Bacillus subtilis yxbA (Uncharacterized protein YxbA)

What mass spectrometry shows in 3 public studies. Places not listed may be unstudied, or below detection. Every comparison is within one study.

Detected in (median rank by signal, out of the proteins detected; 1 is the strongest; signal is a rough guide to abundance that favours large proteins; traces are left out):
* cultured cells	#660 of 1400 (2 studies, 560 to 760)
* pellicle biofilm	#1700 of 2500 (1 study)

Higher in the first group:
* 20 h vs 8 h of biofilm growth [pellicle biofilm of Bacillus subtilis NCIB 3610]: 28x (n=3)
* 32 h vs 8 h of biofilm growth [pellicle biofilm of Bacillus subtilis NCIB 3610]: 38x (n=3)